**XP_020934043.1 – core histone macro-H2A.1 isoform X4 in Sus scrofa**

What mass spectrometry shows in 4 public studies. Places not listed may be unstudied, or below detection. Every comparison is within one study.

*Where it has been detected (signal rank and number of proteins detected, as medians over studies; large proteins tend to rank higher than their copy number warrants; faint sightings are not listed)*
  maxillary alveolar bone: no. 210 of 430 (1 study)
  mandibular alveolar bone: no. 280 of 400 (1 study)
  muscle satellite cells: no. 1000 of 2700 (1 study)
  skeletal muscle (thigh): no. 940 of 1700 (1 study)
  skeletal muscle: no. 1100 of 2100 (1 study)
  heart: no. 1000 of 1700 (1 study)